Gallus gallus ITGA3 – Integrin_alpha2 domain-containing protein [A0A1D5P307]

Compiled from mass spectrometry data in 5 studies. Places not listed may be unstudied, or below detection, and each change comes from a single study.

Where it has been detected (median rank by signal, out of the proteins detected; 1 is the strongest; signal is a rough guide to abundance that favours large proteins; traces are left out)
* embryonic fibroblasts; rank 510 of 2300 (1 study)
* bursa of Fabricius (Gallus gallus with Reticuloendotheliosis virus); rank 1600 of 5600 (1 study)
* DT40 cells; rank 3700 of 6100 (1 study)

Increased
* day 15 vs day 1 of chondrogenic culture [chondrogenic micromass cultures from chicken embryonic limb bud chondroprogenitor cells]: 4.5-fold (n=3)

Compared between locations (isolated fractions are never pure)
* migrasomes (trypsin) vs cell body [Gallus gallus embryo cells]: 2.2-fold higher (n=2)